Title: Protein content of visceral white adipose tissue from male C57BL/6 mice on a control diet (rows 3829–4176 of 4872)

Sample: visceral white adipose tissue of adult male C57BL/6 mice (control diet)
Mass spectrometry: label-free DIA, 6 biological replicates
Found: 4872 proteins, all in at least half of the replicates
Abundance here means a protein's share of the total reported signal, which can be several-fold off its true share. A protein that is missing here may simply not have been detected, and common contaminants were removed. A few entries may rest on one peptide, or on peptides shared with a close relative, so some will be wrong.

Ncbp2 (Nuclear cap-binding protein subunit 2) [Q9CQ49]: 12 ppm; Sdf2 (Stromal cell-derived factor 2) [Q9DCT5]: 12 ppm; Tbc1d22a (TBC1 domain family member 22A) [Q8R5A6]: 12 ppm; Sting1 (Stimulator of interferon genes protein) [Q3TBT3]: 12 ppm; Anxa9 (Annexin A9) [Q9JHQ0]: 12 ppm; Yif1a (Protein YIF1A) [Q91XB7]: 12 ppm; Smpdl3a (Cyclic GMP-AMP phosphodiesterase SMPDL3A) [P70158]: 12 ppm; Glyctk (Glycerate kinase) [Q8QZY2]: 12 ppm.
Dhcr24 (Delta(24)-sterol reductase) [Q8VCH6]: 12 ppm; Ndc1 (Nucleoporin NDC1) [Q8VCB1]: 12 ppm; Ckap5 (Cytoskeleton-associated protein 5) [A2AGT5]: 12 ppm; Exosc9 (Exosome complex component RRP45) [Q9JHI7]: 12 ppm; Cst3 (Cystatin-C) [P21460]: 12 ppm; Cpsf6 (Cleavage and polyadenylation specificity factor subunit 6) [Q6NVF9]: 12 ppm; Ubqln4 (Ubiquilin-4) [Q99NB8]: 12 ppm; Ift25 (Intraflagellar transport protein 25 homolog) [Q9D6H2]: 12 ppm.
Smchd1 (Structural maintenance of chromosomes flexible hinge domain-containing protein 1) [Q6P5D8]: 12 ppm; Clpb (Mitochondrial disaggregase) [Q60649]: 12 ppm; Arhgef40 (Rho guanine nucleotide exchange factor 40) [Q3UPH7]: 12 ppm; Tlr3 (Toll-like receptor 3) [Q99MB1]: 12 ppm; Mtpn (Myotrophin) [P62774]: 12 ppm; Abhd3 (Phospholipase ABHD3) [Q91ZH7]: 12 ppm; Cyth4 (Cytohesin-4) [Q80YW0]: 12 ppm; Mybbp1a (Myb-binding protein 1A) [Q7TPV4]: 12 ppm.
Ddx39a (ATP-dependent RNA helicase DDX39A) [Q8VDW0]: 12 ppm; Ubr1 (E3 ubiquitin-protein ligase UBR1) [O70481]: 12 ppm; Hscb (Iron-sulfur cluster co-chaperone protein HscB) [Q8K3A0]: 12 ppm; Sparcl1 (SPARC-like protein 1) [P70663]: 12 ppm; Samd9l (Sterile alpha motif domain-containing protein 9-like) [Q69Z37]: 12 ppm; Supt4h1a/Supt4h1b (Transcription elongation factor SPT4-A) [P63271]: 12 ppm; Cdc42ep4 (Cdc42 effector protein 4) [Q9JM96]: 12 ppm; Pdpr (Pyruvate dehydrogenase phosphatase regulatory subunit, mitochondrial) [Q7TSQ8]: 12 ppm.
Leprot (Leptin receptor gene-related protein) [O89013]: 12 ppm; Ccz1 (Vacuolar fusion protein CCZ1 homolog) [Q8C1Y8]: 12 ppm; Hbb-y (Hemoglobin subunit epsilon-Y2) [P02104]: 12 ppm; Cbl (E3 ubiquitin-protein ligase CBL) [P22682]: 12 ppm; Cd2bp2 (CD2 antigen cytoplasmic tail-binding protein 2) [Q9CWK3]: 12 ppm; Rwdd4 (RWD domain-containing protein 4) [Q9CPR1]: 12 ppm; Hccs (Holocytochrome c-type synthase) [P53702]: 12 ppm; Pla2g4a (Cytosolic phospholipase A2) [P47713]: 12 ppm.
Numbl (Numb-like protein) [O08919]: 12 ppm; Abhd6 (Monoacylglycerol lipase ABHD6) [Q8R2Y0]: 12 ppm; Pacsin3 (Protein kinase C and casein kinase II substrate protein 3) [Q99JB8]: 12 ppm; Ccdc51 (Mitochondrial potassium channel) [Q3URS9]: 12 ppm; Mmrn2 (Multimerin-2) [A6H6E2]: 12 ppm; Baiap2 (BAR/IMD domain-containing adapter protein 2) [Q8BKX1]: 12 ppm; Tmem258 (Dolichyl-diphosphooligosaccharide--protein glycosyltransferase subunit TMEM258) [P61166]: 12 ppm; Rad21 (Double-strand-break repair protein rad21 homolog) [Q61550]: 12 ppm.
Polr2h (DNA-directed RNA polymerases I, II, and III subunit RPABC3) [Q923G2]: 12 ppm; Asap1 (Arf-GAP with SH3 domain, ANK repeat and PH domain-containing protein 1) [Q9QWY8]: 12 ppm; Gstm7 (Glutathione S-transferase Mu 7) [Q80W21]: 12 ppm; Fmo3 (Flavin-containing monooxygenase 3) [P97501]: 12 ppm; Sash1 (SAM and SH3 domain-containing protein 1) [P59808]: 12 ppm; Vwa1 (von Willebrand factor A domain-containing protein 1) [Q8R2Z5]: 12 ppm; Hars2 (Histidine--tRNA ligase, mitochondrial) [Q99KK9]: 12 ppm; Pank4 (4'-phosphopantetheine phosphatase) [Q80YV4]: 12 ppm.
Phykpl (5-phosphohydroxy-L-lysine phospho-lyase) [Q8R1K4]: 12 ppm; Dap3 (Small ribosomal subunit protein mS29) [Q9ER88]: 12 ppm; Slc38a7 (Sodium-coupled neutral amino acid transporter 7) [Q8BWH0]: 12 ppm; Znrf2 (E3 ubiquitin-protein ligase ZNRF2) [Q71FD5]: 12 ppm; Serpina3g (Serine protease inhibitor A3G) [Q5I2A0]: 11 ppm; Ptger3 (Prostaglandin E2 receptor EP3 subtype) [P30557]: 11 ppm; Timm17a (Mitochondrial import inner membrane translocase subunit Tim17-A) [Q9Z0V8]: 11 ppm; Idi1 (Isopentenyl-diphosphate Delta-isomerase 1) [P58044]: 11 ppm.
Hmgn5 (High mobility group nucleosome-binding domain-containing protein 5) [Q9JL35]: 11 ppm; Phactr4 (Phosphatase and actin regulator 4) [Q501J7]: 11 ppm; Man1a1 (Mannosyl-oligosaccharide 1,2-alpha-mannosidase IA) [P45700]: 11 ppm; Thtpa (Thiamine-triphosphatase) [Q8JZL3]: 11 ppm; Ipo13 (Importin-13) [Q8K0C1]: 11 ppm; Ephb2 (Ephrin type-B receptor 2) [P54763]: 11 ppm; Pik3cb (Phosphatidylinositol 4,5-bisphosphate 3-kinase catalytic subunit beta isoform) [Q8BTI9]: 11 ppm; Akap13 (A-kinase anchor protein 13) [E9Q394]: 11 ppm.
Tyw1 (S-adenosyl-L-methionine-dependent tRNA 4-demethylwyosine synthase TYW1) [Q8BJM7]: 11 ppm; Mta3 (Metastasis-associated protein MTA3) [Q924K8]: 11 ppm; Pbld2 (Phenazine biosynthesis-like domain-containing protein 2) [Q9CXN7]: 11 ppm; Tor3a (Torsin-3A) [Q9ER38]: 11 ppm; Wdr91 (WD repeat-containing protein 91) [Q7TMQ7]: 11 ppm; Mtco1 (Cytochrome c oxidase subunit 1) [P00397]: 11 ppm; Sltm (SAFB-like transcription modulator) [Q8CH25]: 11 ppm; Stat2 (Signal transducer and activator of transcription 2) [Q9WVL2]: 11 ppm.
Srsf10 (Serine/arginine-rich splicing factor 10) [Q9R0U0]: 11 ppm; Icoslg (ICOS ligand) [Q9JHJ8]: 11 ppm; Pus7 (Pseudouridylate synthase 7 homolog) [Q91VU7]: 11 ppm; Pacs1 (Phosphofurin acidic cluster sorting protein 1) [Q8K212]: 11 ppm; Eml3 (Echinoderm microtubule-associated protein-like 3) [Q8VC03]: 11 ppm; Calcoco1 (Calcium-binding and coiled-coil domain-containing protein 1) [Q8CGU1]: 11 ppm; Tomm34 (Mitochondrial import receptor subunit TOM34) [Q9CYG7]: 11 ppm; Mthfd1l (Monofunctional C1-tetrahydrofolate synthase, mitochondrial) [Q3V3R1]: 11 ppm.
Tspan14 (Tetraspanin-14) [Q8QZY6]: 11 ppm; Ubap1 (Ubiquitin-associated protein 1) [Q8BH48]: 11 ppm; Fhit (Bis(5'-adenosyl)-triphosphatase) [O89106]: 11 ppm; Cab39 (Calcium-binding protein 39) [Q06138]: 11 ppm; Cpsf1 (Cleavage and polyadenylation specificity factor subunit 1) [Q9EPU4]: 11 ppm; Scyl2 (SCY1-like protein 2) [Q8CFE4]: 11 ppm; Nup35 (Nucleoporin NUP35) [Q8R4R6]: 11 ppm; Hoga1 (4-hydroxy-2-oxoglutarate aldolase, mitochondrial) [Q9DCU9]: 11 ppm.
Vamp7 (Vesicle-associated membrane protein 7) [P70280]: 11 ppm; Tbc1d10a (TBC1 domain family member 10A) [P58802]: 11 ppm; Sra1 (Steroid receptor RNA activator 1) [Q80VJ2]: 11 ppm; Ctif (CBP80/20-dependent translation initiation factor) [Q6PEE2]: 11 ppm; Nup98 (Nuclear pore complex protein Nup98-Nup96) [Q6PFD9]: 11 ppm; Rnmt (mRNA cap guanine-N(7) methyltransferase) [Q9D0L8]: 11 ppm; Zc3h11a (Zinc finger CCCH domain-containing protein 11A) [Q6NZF1]: 11 ppm; Lrrc57 (Leucine-rich repeat-containing protein 57) [Q9D1G5]: 11 ppm.
Ubxn6 (UBX domain-containing protein 6) [Q99PL6]: 11 ppm; Tacc2 (Transforming acidic coiled-coil-containing protein 2) [Q9JJG0]: 11 ppm; Dera (Deoxyribose-phosphate aldolase) [Q91YP3]: 11 ppm; Ctnnbl1 (Beta-catenin-like protein 1) [Q9CWL8]: 11 ppm; Rap2c (Ras-related protein Rap-2c) [Q8BU31]: 11 ppm; Adam17 (Disintegrin and metalloproteinase domain-containing protein 17) [Q9Z0F8]: 11 ppm; Degs1 (Sphingolipid delta(4)-desaturase DES1) [O09005]: 11 ppm; Cldn15 (Claudin-15) [Q9Z0S5]: 11 ppm.
Dock10 (Dedicator of cytokinesis protein 10) [Q8BZN6]: 11 ppm; Acsl4 (Long-chain-fatty-acid--CoA ligase 4) [Q9QUJ7]: 11 ppm; Emilin2 (EMILIN-2) [Q8K482]: 11 ppm; Mcts1 (Malignant T-cell-amplified sequence 1) [Q9DB27]: 11 ppm; Rnf170 (E3 ubiquitin-protein ligase RNF170) [Q8CBG9]: 11 ppm; Stab1 (Stabilin-1) [Q8R4Y4]: 11 ppm; Mogat2 (2-acylglycerol O-acyltransferase 2) [Q80W94]: 11 ppm; Sec14l2 (SEC14-like protein 2) [Q99J08]: 11 ppm.
Trim14 (Tripartite motif-containing protein 14) [Q8BVW3]: 11 ppm; Slc35b2 (Adenosine 3'-phospho 5'-phosphosulfate transporter 1) [Q91ZN5]: 11 ppm; Cisd3 (CDGSH iron-sulfur domain-containing protein 3, mitochondrial) [B1AR13]: 11 ppm; Thoc1 (THO complex subunit 1) [Q8R3N6]: 11 ppm; Apbb1ip (Amyloid beta A4 precursor protein-binding family B member 1-interacting protein) [Q8R5A3]: 11 ppm; Apcs (Serum amyloid P-component) [P12246]: 11 ppm; Tor2a (Torsin-2A) [Q8R1J9]: 11 ppm; Sdhaf1 (Succinate dehydrogenase assembly factor 1, mitochondrial) [Q3U276]: 11 ppm.
Pam (Peptidyl-glycine alpha-amidating monooxygenase) [P97467]: 11 ppm; Ggct (Gamma-glutamylcyclotransferase) [Q9D7X8]: 11 ppm; Nubp1 (Cytosolic Fe-S cluster assembly factor NUBP1) [Q9R060]: 11 ppm; Rtn2 (Reticulon-2) [O70622]: 11 ppm; Myo9b (Unconventional myosin-IXb) [Q9QY06]: 11 ppm; Faim (Fas apoptotic inhibitory molecule 1) [Q9WUD8]: 11 ppm; Ppip5k1 (Inositol hexakisphosphate and diphosphoinositol-pentakisphosphate kinase 1) [A2ARP1]: 11 ppm; Rp2 (Protein XRP2) [Q9EPK2]: 11 ppm.
Ccdc127 (Coiled-coil domain-containing protein 127) [Q3TC33]: 11 ppm; Gnpda2 (Glucosamine-6-phosphate deaminase 2) [Q9CRC9]: 11 ppm; Prpf38b (Pre-mRNA-splicing factor 38B) [Q80SY5]: 11 ppm; Rnasel (2-5A-dependent ribonuclease) [Q05921]: 11 ppm; Tcf25 (Ribosome quality control complex subunit TCF25) [Q8R3L2]: 11 ppm; Txlng (Gamma-taxilin) [Q8BHN1]: 11 ppm; Plxna2 (Plexin-A2) [P70207]: 11 ppm; Bdh1 (D-beta-hydroxybutyrate dehydrogenase, mitochondrial) [Q80XN0]: 11 ppm.
Lsm4 (U6 snRNA-associated Sm-like protein LSm4) [Q9QXA5]: 11 ppm; Slc2a1 (Solute carrier family 2, facilitated glucose transporter member 1) [P17809]: 11 ppm; Ube3c (Ubiquitin-protein ligase E3C) [Q80U95]: 11 ppm; Cdkn2aip (CDKN2A-interacting protein) [Q8BI72]: 11 ppm; Dnajc8 (DnaJ homolog subfamily C member 8) [Q6NZB0]: 11 ppm; Lrch4 (Leucine-rich repeat and calponin homology domain-containing protein 4) [Q921G6]: 11 ppm; Ogfr (Opioid growth factor receptor) [Q99PG2]: 11 ppm; Znfx1 (NFX1-type zinc finger-containing protein 1) [Q8R151]: 11 ppm.
Ntan1 (Protein N-terminal asparagine amidohydrolase) [Q64311]: 11 ppm; Akt1 (RAC-alpha serine/threonine-protein kinase) [P31750]: 11 ppm; Gdap2 (Ganglioside-induced differentiation-associated protein 2) [Q9DBL2]: 11 ppm; Mxra7 (Matrix-remodeling-associated protein 7) [Q9CZH7]: 11 ppm; Mettl13 (eEF1A lysine and N-terminal methyltransferase) [Q91YR5]: 11 ppm; Ncald (Neurocalcin-delta) [Q91X97]: 11 ppm; Bag5 (BAG family molecular chaperone regulator 5) [Q8CI32]: 11 ppm; Aqp7 (Aquaporin-7) [O54794]: 11 ppm.
Ankrd40 (Ankyrin repeat domain-containing protein 40) [Q5SUE8]: 11 ppm; Mib1 (E3 ubiquitin-protein ligase MIB1) [Q80SY4]: 11 ppm; Supt6h (Transcription elongation factor SPT6) [Q62383]: 11 ppm; Ces2c (Acylcarnitine hydrolase) [Q91WG0]: 11 ppm; Mrpl23 (Large ribosomal subunit protein uL23m) [O35972]: 11 ppm; Prkg1 (cGMP-dependent protein kinase 1) [P0C605]: 11 ppm; Mios (GATOR2 complex protein MIOS) [Q8VE19]: 11 ppm; Stx18 (Syntaxin-18) [Q8VDS8]: 11 ppm.
Ksr1 (Kinase suppressor of Ras 1) [Q61097]: 11 ppm; Luc7l (Putative RNA-binding protein Luc7-like 1) [Q9CYI4]: 10 ppm; Lactb (Serine beta-lactamase-like protein LACTB, mitochondrial) [Q9EP89]: 10 ppm; Gbp3 (Guanylate-binding protein 3) [Q61107]: 10 ppm; Ints11 (Integrator complex subunit 11) [Q9CWS4]: 10 ppm; Raver1 (Ribonucleoprotein PTB-binding 1) [Q9CW46]: 10 ppm; Pcp4 (Calmodulin regulator protein PCP4) [P63054]: 10 ppm; Dnajc2 (DnaJ homolog subfamily C member 2) [P54103]: 10 ppm.
Vcpip1 (Deubiquitinating protein VCPIP1) [Q8CDG3]: 10 ppm; Alpl (Alkaline phosphatase, tissue-nonspecific isozyme) [P09242]: 10 ppm; Dop1b (Protein DOP1B) [Q3UHQ6]: 10 ppm; Hdac2 (Histone deacetylase 2) [P70288]: 10 ppm; Tp53bp2 (Apoptosis-stimulating of p53 protein 2) [Q8CG79]: 10 ppm; Shtn1 (Shootin-1) [Q8K2Q9]: 10 ppm; Eif1ax (Eukaryotic translation initiation factor 1A, X-chromosomal) [Q8BMJ3]: 10 ppm; Cwc22 (Pre-mRNA-splicing factor CWC22 homolog) [Q8C5N3]: 10 ppm.
Syde1 (Rho GTPase-activating protein SYDE1) [Q9DBZ9]: 10 ppm; C1rb (Complement C1r-B subcomponent) [Q8CFG9]: 10 ppm; Plcb1 (1-phosphatidylinositol 4,5-bisphosphate phosphodiesterase beta-1) [Q9Z1B3]: 10 ppm; Mrps23 (Small ribosomal subunit protein mS23) [Q8VE22]: 10 ppm; Arap3 (Arf-GAP with Rho-GAP domain, ANK repeat and PH domain-containing protein 3) [Q8R5G7]: 10 ppm; Gpat4 (Glycerol-3-phosphate acyltransferase 4) [Q8K2C8]: 10 ppm; Nrp1 (Neuropilin-1) [P97333]: 10 ppm; Map3k5 (Mitogen-activated protein kinase kinase kinase 5) [O35099]: 10 ppm.
Casp1 (Caspase-1) [P29452]: 10 ppm; Smarca5 (SWI/SNF-related matrix-associated actin-dependent regulator of chromatin subfamily A member 5) [Q91ZW3]: 10 ppm; P01843 (Ig lambda-1 chain C region): 10 ppm; Ubr3 (E3 ubiquitin-protein ligase UBR3) [Q5U430]: 10 ppm; Mrpl21 (Large ribosomal subunit protein bL21m) [Q9D1N9]: 10 ppm; P01674 (Ig kappa chain V-III region PC 2154): 10 ppm; Coq8b (Atypical kinase COQ8B, mitochondrial) [Q566J8]: 10 ppm; Pelp1 (Proline-, glutamic acid- and leucine-rich protein 1) [Q9DBD5]: 10 ppm.
Gon7 (EKC/KEOPS complex subunit GON7) [P0C8B4]: 10 ppm; Rnf181 (E3 ubiquitin-protein ligase RNF181) [Q9CY62]: 10 ppm; Ngp (Neutrophilic granule protein) [O08692]: 10 ppm; Nudcd1 (NudC domain-containing protein 1) [Q6PIP5]: 10 ppm; Ggcx (Vitamin K-dependent gamma-carboxylase) [Q9QYC7]: 10 ppm; Eif2b1 (Translation initiation factor eIF2B subunit alpha) [Q99LC8]: 10 ppm; Manba (Beta-mannosidase) [Q8K2I4]: 10 ppm; Ncdn (Neurochondrin) [Q9Z0E0]: 10 ppm.
Rabl3 (Rab-like protein 3) [Q9D4V7]: 10 ppm; Ifi205a (Interferon-activable protein 205-A) [Q8CGE8]: 10 ppm; Plcg2 (1-phosphatidylinositol 4,5-bisphosphate phosphodiesterase gamma-2) [Q8CIH5]: 10 ppm; Stk10 (Serine/threonine-protein kinase 10) [O55098]: 10 ppm; Ppcdc (Phosphopantothenoylcysteine decarboxylase) [Q8BZB2]: 10 ppm; Igfbp6 (Insulin-like growth factor-binding protein 6) [P47880]: 10 ppm; Xrn2 (5'-3' exoribonuclease 2) [Q9DBR1]: 10 ppm; Vps28 (Vacuolar protein sorting-associated protein 28 homolog) [Q9D1C8]: 10 ppm.
Rbmxl1 (RNA binding motif protein, X-linked-like-1) [Q91VM5]: 10 ppm; Ranbp9 (Ran-binding protein 9) [P69566]: 10 ppm; F8a1 (40-kDa huntingtin-associated protein) [Q00558]: 9.9 ppm; Cirbp (Cold-inducible RNA-binding protein) [P60824]: 9.9 ppm; Polr2g (DNA-directed RNA polymerase II subunit RPB7) [P62488]: 9.9 ppm; Csnk2a2 (Casein kinase II subunit alpha') [O54833]: 9.9 ppm; Ltn1 (E3 ubiquitin-protein ligase listerin) [Q6A009]: 9.9 ppm; Rps6ka4 (Ribosomal protein S6 kinase alpha-4) [Q9Z2B9]: 9.9 ppm.
Zranb2 (Zinc finger Ran-binding domain-containing protein 2) [Q9R020]: 9.9 ppm; Arhgap30 (Rho GTPase-activating protein 30) [Q640N3]: 9.9 ppm; Bloc1s3 (Biogenesis of lysosome-related organelles complex 1 subunit 3) [Q5U5M8]: 9.9 ppm; Scyl3 (Protein-associating with the carboxyl-terminal domain of ezrin) [Q9DBQ7]: 9.8 ppm; Tmem63a (Mechanosensitive cation channel TMEM63A) [Q91YT8]: 9.8 ppm; Clmn (Calmin) [Q8C5W0]: 9.8 ppm; Ndufaf2 (NADH dehydrogenase [ubiquinone] 1 alpha subcomplex assembly factor 2) [Q59J78]: 9.8 ppm; Tmbim6 (Bax inhibitor 1) [Q9D2C7]: 9.8 ppm.
Dpy19l1 (Protein C-mannosyl-transferase DPY19L1) [A6X919]: 9.8 ppm; Xpo5 (Exportin-5) [Q924C1]: 9.8 ppm; Iqsec1 (IQ motif and SEC7 domain-containing protein 1) [Q8R0S2]: 9.8 ppm; Mid1ip1 (Mid1-interacting protein 1) [Q9CQ20]: 9.7 ppm; Rnf213 (E3 ubiquitin-protein ligase RNF213) [E9Q555]: 9.7 ppm; Smarca4 (SWI/SNF-related matrix-associated actin-dependent regulator of chromatin subfamily A member 4) [Q3TKT4]: 9.7 ppm; Prkca (Protein kinase C alpha type) [P20444]: 9.7 ppm; Pml (Protein PML) [Q60953]: 9.7 ppm.
Trim67 (Tripartite motif-containing protein 67) [Q505D9]: 9.7 ppm; Sowahc (Ankyrin repeat domain-containing protein SOWAHC) [Q8C0J6]: 9.7 ppm; Nup160 (Nuclear pore complex protein Nup160) [Q9Z0W3]: 9.7 ppm; Limch1 (LIM and calponin homology domains-containing protein 1) [Q3UH68]: 9.7 ppm; Abcb6 (ATP-binding cassette sub-family B member 6) [Q9DC29]: 9.7 ppm; Tmem38b (Trimeric intracellular cation channel type B) [Q9DAV9]: 9.6 ppm; Masp1 (Mannan-binding lectin serine protease 1) [P98064]: 9.6 ppm; Ift22 (Intraflagellar transport protein 22 homolog) [Q9DAI2]: 9.6 ppm.
Dennd6a (Protein DENND6A) [Q8BH65]: 9.6 ppm; Otud6b (Deubiquitinase OTUD6B) [Q8K2H2]: 9.6 ppm; Smarce1 (SWI/SNF-related matrix-associated actin-dependent regulator of chromatin subfamily E member 1) [O54941]: 9.6 ppm; Exosc8 (Exosome complex component RRP43) [Q9D753]: 9.6 ppm; Tmem126a (Transmembrane protein 126A) [Q9D8Y1]: 9.6 ppm; Snx8 (Sorting nexin-8) [Q8CFD4]: 9.6 ppm; Oxtr (Oxytocin receptor) [P97926]: 9.6 ppm; Atp7a (Copper-transporting ATPase 1) [Q64430]: 9.6 ppm.
Vegfa (Vascular endothelial growth factor A, long form) [Q00731]: 9.6 ppm; Crp (C-reactive protein) [P14847]: 9.6 ppm; Mst1r (Macrophage-stimulating protein receptor) [Q62190]: 9.5 ppm; Kyat1 (Kynurenine--oxoglutarate transaminase 1) [Q8BTY1]: 9.5 ppm; Bcl2 (Apoptosis regulator Bcl-2) [P10417]: 9.5 ppm; Vps35l (VPS35 endosomal protein-sorting factor-like) [Q8BWQ6]: 9.5 ppm; Ankrd17 (Ankyrin repeat domain-containing protein 17) [Q99NH0]: 9.5 ppm; Btnl9 (Butyrophilin-like protein 9) [Q8BJE2]: 9.5 ppm.
Cyba (Cytochrome b-245 light chain) [Q61462]: 9.5 ppm; Taok3 (Serine/threonine-protein kinase TAO3) [Q8BYC6]: 9.5 ppm; Abi3 (ABI gene family member 3) [Q8BYZ1]: 9.5 ppm; Krit1 (Krev interaction trapped protein 1) [Q6S5J6]: 9.5 ppm; Dtna (Dystrobrevin alpha) [Q9D2N4]: 9.5 ppm; Abca6 (ATP-binding cassette sub-family A member 6) [Q8K441]: 9.4 ppm; Pelo (Protein pelota homolog) [Q80X73]: 9.4 ppm; Ikbip (Inhibitor of nuclear factor kappa-B kinase-interacting protein) [Q9DBZ1]: 9.4 ppm.
Plekhf2 (Pleckstrin homology domain-containing family F member 2) [Q91WB4]: 9.4 ppm; Dock6 (Dedicator of cytokinesis protein 6) [Q8VDR9]: 9.4 ppm; Cog3 (Conserved oligomeric Golgi complex subunit 3) [Q8CI04]: 9.4 ppm; Tle3 (Transducin-like enhancer protein 3) [Q08122]: 9.4 ppm; Ntpcr (Cancer-related nucleoside-triphosphatase homolog) [Q9CQA9]: 9.4 ppm; Pex1 (Peroxisomal ATPase PEX1) [Q5BL07]: 9.4 ppm; Ctsf (Cathepsin F) [Q9R013]: 9.3 ppm; Tatdn1 (Deoxyribonuclease TATDN1) [Q6P8M1]: 9.3 ppm.
Synpo2 (Synaptopodin-2) [Q91YE8]: 9.3 ppm; Eeig2 (EEIG family member 2) [Q8BQS4]: 9.3 ppm; Bcas3 (BCAS3 microtubule associated cell migration factor) [Q8CCN5]: 9.3 ppm; Zfp36l2 (mRNA decay activator protein ZFP36L2) [P23949]: 9.3 ppm; Ilkap (Integrin-linked kinase-associated serine/threonine phosphatase 2C) [Q8R0F6]: 9.3 ppm; Pnkp (Bifunctional polynucleotide phosphatase/kinase) [Q9JLV6]: 9.3 ppm; Snap47 (Synaptosomal-associated protein 47) [Q8R570]: 9.3 ppm; Dtnbp1 (Dysbindin) [Q91WZ8]: 9.3 ppm.
Commd6 (COMM domain-containing protein 6) [Q3V4B5]: 9.2 ppm; Slc35b4 (Nucleotide sugar transporter SLC35B4) [Q8CIA5]: 9.2 ppm; Ube2l6 (Ubiquitin/ISG15-conjugating enzyme E2 L6) [Q9QZU9]: 9.2 ppm; Spryd4 (SPRY domain-containing protein 4) [Q91WK1]: 9.2 ppm; Mrpl14 (Large ribosomal subunit protein uL14m) [Q9D1I6]: 9.2 ppm; Rps6ka1 (Ribosomal protein S6 kinase alpha-1) [P18653]: 9.2 ppm; Gk (Glycerol kinase) [Q64516]: 9.2 ppm; Mrps9 (Small ribosomal subunit protein uS9m) [Q9D7N3]: 9.2 ppm.
Slc25a40 (Mitochondrial glutathione transporter SLC25A40) [Q8BGP6]: 9.2 ppm; Fam3c (Protein FAM3C) [Q91VU0]: 9.2 ppm; Csnk1d (Casein kinase I isoform delta) [Q9DC28]: 9.2 ppm; Gng5 (Guanine nucleotide-binding protein G(I)/G(S)/G(O) subunit gamma-5) [Q80SZ7]: 9.2 ppm; Mrps22 (Small ribosomal subunit protein mS22) [Q9CXW2]: 9.1 ppm; Exosc6 (Exosome complex component MTR3) [Q8BTW3]: 9.1 ppm; Ube3b (Ubiquitin-protein ligase E3B) [Q9ES34]: 9.1 ppm; Tmem201 (Transmembrane protein 201) [A2A8U2]: 9.1 ppm.
Serinc1 (Serine incorporator 1) [Q9QZI8]: 9.1 ppm; Aida (Axin interactor, dorsalization-associated protein) [Q8C4Q6]: 9.1 ppm; Hgd (Homogentisate 1,2-dioxygenase) [O09173]: 9.1 ppm; Top3a (DNA topoisomerase 3-alpha) [O70157]: 9.1 ppm; Elmo1 (Engulfment and cell motility protein 1) [Q8BPU7]: 9.1 ppm; Ifnar2 (Interferon alpha/beta receptor 2) [O35664]: 9.1 ppm; Pip4k2b (Phosphatidylinositol 5-phosphate 4-kinase type-2 beta) [Q80XI4]: 9.1 ppm; Bst1 (ADP-ribosyl cyclase/cyclic ADP-ribose hydrolase 2) [Q64277]: 9.1 ppm.
Slc36a2 (Proton-coupled amino acid transporter 2) [Q8BHK3]: 9.1 ppm; Cwc15 (Spliceosome-associated protein CWC15 homolog) [Q9JHS9]: 9.1 ppm; Slc25a46 (Mitochondrial outer membrane protein SLC25A46) [Q9CQS4]: 9.1 ppm; Slc35f6 (Solute carrier family 35 member F6) [Q8VE96]: 9 ppm; Pah (Phenylalanine-4-hydroxylase) [P16331]: 9 ppm; Ciao1 (Probable cytosolic iron-sulfur protein assembly protein CIAO1) [Q99KN2]: 9 ppm; Rmdn2 (Regulator of microtubule dynamics protein 2) [Q8BSE0]: 9 ppm; Supv3l1 (ATP-dependent RNA helicase SUPV3L1, mitochondrial) [Q80YD1]: 9 ppm.
Parp14 (Protein mono-ADP-ribosyltransferase PARP14) [Q2EMV9]: 9 ppm; Vwf (von Willebrand factor) [Q8CIZ8]: 9 ppm; Hdhd5 (Haloacid dehalogenase-like hydrolase domain-containing 5) [Q91WM2]: 9 ppm; Aup1 (Lipid droplet-regulating VLDL assembly factor AUP1) [P70295]: 9 ppm; Kirrel1 (Kin of IRRE-like protein 1) [Q80W68]: 9 ppm; Dnajc19 (Mitochondrial import inner membrane translocase subunit TIM14) [Q9CQV7]: 8.9 ppm; Apba3 (Amyloid-beta A4 precursor protein-binding family A member 3) [O88888]: 8.9 ppm; Pde1b (Dual specificity calcium/calmodulin-dependent 3',5'-cyclic nucleotide phosphodiesterase 1B) [Q01065]: 8.9 ppm.
Stag2 (Cohesin subunit SA-2) [O35638]: 8.9 ppm; Pik3ca (Phosphatidylinositol 4,5-bisphosphate 3-kinase catalytic subunit alpha isoform) [P42337]: 8.9 ppm; Xylb (Xylulose kinase) [Q3TNA1]: 8.9 ppm; Cpsf7 (Cleavage and polyadenylation specificity factor subunit 7) [Q8BTV2]: 8.9 ppm; Smarcc2 (SWI/SNF complex subunit SMARCC2) [Q6PDG5]: 8.9 ppm; Rasgrf2 (Ras-specific guanine nucleotide-releasing factor 2) [P70392]: 8.9 ppm; Prkd1 (Serine/threonine-protein kinase D1) [Q62101]: 8.8 ppm; Slc25a16 (Solute carrier family 25 member 16) [Q8C0K5]: 8.8 ppm.
Dock8 (Dedicator of cytokinesis protein 8) [Q8C147]: 8.8 ppm; Nufip2 (FMR1-interacting protein NUFIP2) [Q5F2E7]: 8.8 ppm; Iglc2 (Ig lambda-2 chain C region) [P01844]: 8.8 ppm; Ktn1 (Kinectin) [Q61595]: 8.8 ppm; Arhgap5 (Rho GTPase-activating protein 5) [P97393]: 8.8 ppm; Cul4b (Cullin-4B) [A2A432]: 8.8 ppm; Nxn (Nucleoredoxin) [P97346]: 8.8 ppm; Tradd (Tumor necrosis factor receptor type 1-associated DEATH domain protein) [Q3U0V2]: 8.7 ppm.
Cxadr (Coxsackievirus and adenovirus receptor homolog) [P97792]: 8.7 ppm; Washc3 (WASH complex subunit 3) [Q9CR27]: 8.7 ppm; Nol11 (Nucleolar protein 11) [Q8BJW5]: 8.7 ppm; Fcn1 (Ficolin-1) [O70165]: 8.7 ppm.